RRP12-like protein (Rrp12), Mus musculus [Q6P5B0] (entries 1 to 154 of 309)

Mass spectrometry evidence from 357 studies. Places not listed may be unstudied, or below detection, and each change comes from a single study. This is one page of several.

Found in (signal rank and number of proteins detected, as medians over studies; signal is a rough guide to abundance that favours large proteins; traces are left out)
B16-F10 cells | no. 99 of 7400 (1 study)
MH22a cells | no. 220 of 6300 (1 study)
N9 microglia | no. 230 of 6300 (1 study)
ML-1 cells | no. 290 of 7000 (1 study)
NSC-34 cells | no. 320 of 6300 (1 study)
E0771 cells | no. 440 of 6000 (1 study)
LLC cells | no. 460 of 5500 (1 study)
embryo | no. 470 of 5700 (1 study)
anterior presomitic mesoderm | no. 590 of 7500 (1 study)
lymph node T cells | no. 580 of 7000 (1 study)
somites | no. 600 of 7500 (1 study)
gastruloids | no. 500 of 5000 (1 study)
Th2 cells | no. 620 of 7200 (2 studies, 560 to 690)
posterior presomitic mesoderm | no. 650 of 7400 (1 study)
activated CD4+ T cells | no. 520 of 4600 (2 studies, 380 to 660)
Th17 cells | no. 520 of 4600 (2 studies, 190 to 850)
LM3 cells | no. 600 of 5800 (1 study)
Ba/F3 cells | no. 560 of 4900 (3 studies, 540 to 690)
activated B cells | no. 720 of 7800 (2 studies, 580 to 850)
muscle satellite cells | no. 420 of 2700 (1 study)
head | no. 640 of 5800 (1 study)
blood progenitor cells | no. 850 of 8300 (1 study)
KPK cells | no. 570 of 3700 (1 study)
embryonic stem cells | no. 720 of 4900 (26 studies, middle half 530 to 1000)
CGR8 cells | no. 860 of 6000 (1 study)
spermatocytes | no. 960 of 7000 (1 study)
B16 cells | no. 860 of 5600 (1 study)
embryo head | no. 1000 of 7400 (1 study)
BMA3.1A7 cells | no. 900 of 5500 (1 study)
kidney medullary cells | no. 790 of 4200 (1 study)
naive CD8+ T cells | no. 860 of 4700 (2 studies, 640 to 1100)
cytotoxic T cells | no. 1000 of 6600 (5 studies, 840 to 1200)
spermatogonia | no. 970 of 5900 (2 studies, 660 to 1300)
B cells | no. 980 of 6000 (3 studies, 320 to 1600)
fibroblasts | no. 1000 of 6400 (2 studies, 800 to 1300)
preCFU-E bone marrow progenitors | no. 890 of 4400 (1 study)
IMG microglial cells | no. 1200 of 7700 (2 studies, 1100 to 1300)
MEF cells | no. 960 of 5100 (1 study)
spinal cord neural stem cells | no. 980 of 5400 (1 study)
primary myoblasts | no. 970 of 5000 (2 studies, 570 to 1400)
Y1 cells | no. 800 of 3400 (1 study)
CD8+ T cells | no. 1100 of 6500 (14 studies, middle half 890 to 1400)
blastocyst | no. 930 of 4400 (3 studies, 900 to 970)
T cells | no. 1100 of 6100 (3 studies, 670 to 1800)
J774A.1 cells | no. 1100 of 5900 (1 study)
KP-1 cells | no. 870 of 3600 (1 study)
muscle stem cells | no. 1100 of 5900 (2 studies)
NIH-3T3 cells | no. 1000 of 4600 (8 studies, middle half 830 to 1500)
naive CD4+ T cells | no. 880 of 3500 (4 studies, 650 to 1100)
immortalized bone marrow-derived macrophages | no. 1100 of 5100 (3 studies, 1100 to 1200)
retinal progenitor cells | no. 1000 of 4700 (1 study)
RAW264.7 cells | no. 1100 of 5300 (3 studies, 910 to 1400)
colon epithelium (Mus musculus with Citrobacter rodentium) | no. 1200 of 6300 (1 study)
Neuro-2a cells | no. 1300 of 6900 (3 studies, 560 to 1300)
AML cells | no. 1100 of 5600 (1 study)
pluripotent stem cells | no. 1300 of 7000 (1 study)
BV-2 cells | no. 1200 of 6100 (4 studies, 770 to 2300)
pre-B cells | no. 870 of 3100 (1 study)
granulosa cells | no. 920 of 3200 (1 study)
T-cell blasts | no. 1000 of 4100 (1 study)
cortical astrocytes | no. 1300 of 6500 (1 study)
MutuDC cells | no. 1300 of 6400 (1 study)
intestinal organoids | no. 1200 of 5300 (2 studies, 1100 to 1400)
bone marrow pro/pre-B cells | no. 1100 of 4200 (1 study)
lung adenocarcinoma cells | no. 1300 of 5500 (1 study)
AML12 cells | no. 1100 of 4100 (3 studies, 980 to 1200)
spleen B cells | no. 1300 of 5900 (2 studies, 1000 to 1600)
leukemia stem cells | no. 1300 of 6100 (2 studies, 850 to 1800)
preMegE bone marrow progenitors | no. 1200 of 4200 (1 study)
immortalized macrophages | no. 1300 of 4900 (1 study)
mIMCD-3 cells | no. 1400 of 5100 (2 studies, 1100 to 1700)
RIL-175 cells | no. 870 of 1900 (1 study)
CLU177 cells | no. 1300 of 4100 (1 study)
CD4+ T cells | no. 1700 of 7100 (7 studies, 480 to 2700)
Hepa 1-6 cells | no. 1800 of 7800 (1 study)
embryonic fibroblasts | no. 1500 of 5500 (23 studies, middle half 1000 to 1800)
colon epithelial cells | no. 1600 of 5800 (4 studies, 860 to 2600)
activated T cells | no. 1100 of 2300 (1 study)
MPC3 cells | no. 1200 of 2500 (1 study)
lung tumor-derived cells | no. 990 of 1800 (1 study)
spinal cord stem cell cultures | no. 1600 of 4900 (1 study)
mammary tumor cells | no. 1200 of 2700 (1 study)
neocortex | no. 1800 of 5100 (1 study)
small cell lung cancer cells | no. 1900 of 5700 (1 study)
bEnd.3 cells | no. 1800 of 5600 (1 study)
Pfa1 cells | no. 1600 of 4100 (1 study)
hepatocytes | no. 2100 of 7100 (2 studies, 1000 to 3200)
hepatoma cells | no. 2400 of 8600 (1 study)
CT26 cells | no. 1200 of 2100 (1 study)
activated splenocytes | no. 1800 of 5000 (1 study)
neuroblastoma tumor | no. 2400 of 8200 (2 studies, 1400 to 3300)
lineage-negative bone marrow cells | no. 1700 of 4000 (1 study)
colon (Mus musculus with Citrobacter rodentium) | no. 1800 of 4700 (1 study)
osteoclasts | no. 1600 of 3400 (1 study)
γδT17 cells | no. 2100 of 6100 (1 study)
glomerulus | no. 2300 of 7400 (2 studies, 770 to 3900)
hematopoietic progenitor cells | no. 2200 of 6600 (1 study)
bone marrow monocytes | no. 1700 of 4100 (1 study)
C2C12 cells | no. 2100 of 6100 (2 studies, 2000 to 2200)
intestinal epithelial cells | no. 2300 of 7300 (1 study)
Hoxb8 progenitor cells | no. 1900 of 4800 (1 study)
thymus | no. 2500 of 7900 (2 studies, 1700 to 3200)
Hoxb8-FL cells | no. 1500 of 2600 (1 study)
marginal zone B cells | no. 2000 of 4900 (1 study)
splenic marginal zone B cells | no. 2000 of 4900 (1 study)
spleen | no. 2400 of 7000 (10 studies, middle half 2000 to 3000)
testis | no. 2500 of 7200 (5 studies, 1700 to 5700)
neural stem cells | no. 1800 of 4000 (3 studies, 1200 to 2300)
spinal cord macrophages | no. 2700 of 8400 (1 study)
iKras PDAC cells | no. 2100 of 5100 (1 study)
bone marrow-derived macrophages | no. 2300 of 6200 (6 studies, 580 to 3600)
tenocytes | no. 2300 of 6200 (1 study)
cancer-associated fibroblasts | no. 2200 of 5500 (1 study)
bone marrow inflammatory monocytes | no. 2400 of 6700 (1 study)
lung tumor | no. 2100 of 5000 (2 studies, 2100 to 2200)
Pfa1 embryonic fibroblasts | no. 1300 of 1900 (1 study)
induced regulatory T cells | no. 1800 of 3800 (1 study)
primary neurons | no. 2900 of 9200 (1 study)
RAW264.7 cells (Mus musculus with Streptococcus suis) | no. 1600 of 2800 (1 study)
microglia | no. 2600 of 7000 (3 studies, 540 to 3400)
striatum | no. 3000 of 8800 (1 study)
forebrain excitatory neurons | no. 2200 of 4700 (1 study)
cortical neurons (Mus musculus with West Nile virus) | no. 2300 of 4800 (1 study)
GT1-7 cells | no. 2100 of 4200 (1 study)
ovary | no. 2700 of 6900 (2 studies, 2000 to 3500)
natural killer cells | no. 2300 of 4600 (2 studies, 2200 to 2300)
kidney | no. 3000 of 7500 (4 studies, 2200 to 4300)
gastric epithelial cells | no. 2300 of 4400 (1 study)
round spermatids | no. 2900 of 7000 (1 study)
colon | no. 3100 of 8200 (4 studies, 2700 to 4100)
cortical neurons | no. 2600 of 5500 (5 studies, 1600 to 3600)
pancreas | no. 2900 of 7000 (3 studies, 820 to 3800)
heart | no. 2800 of 6200 (4 studies, 270 to 4500)
paw skin | no. 2900 of 6900 (2 studies, 2300 to 3500)
pancreatic cancer organoids | no. 2600 of 5100 (1 study)
retina | no. 3100 of 7300 (1 study)
pericytes | no. 2600 of 5000 (1 study)
peritoneal exudate cells | no. 2500 of 4700 (1 study)
ileum | no. 2800 of 6100 (1 study)
macrophages | no. 2700 of 5500 (2 studies, 2000 to 3300)
preosteoclasts | no. 2700 of 5600 (1 study)
small intestine epithelium | no. 2600 of 4900 (1 study)
jejunum | no. 2800 of 5400 (3 studies, 2400 to 2900)
pancreatic cancer cells | no. 3300 of 7100 (1 study)
small intestine | no. 3000 of 6000 (2 studies, 2900 to 3200)
MIN6 cells | no. 3600 of 8300 (1 study)
Paneth cells | no. 2700 of 4600 (1 study)
Paneth cells (Mus musculus with Salmonella enterica) | no. 2700 of 4600 (1 study)
diaphragm | no. 3200 of 6100 (1 study)
brain | no. 3500 of 7300 (8 studies, middle half 3300 to 4200)
mast cells | no. 3400 of 6600 (1 study)
pancreatic epithelial cells | no. 3000 of 5400 (1 study)
pancreatic islets | no. 3800 of 8400 (3 studies, 3600 to 4600)
proximal colon | no. 3200 of 5900 (1 study)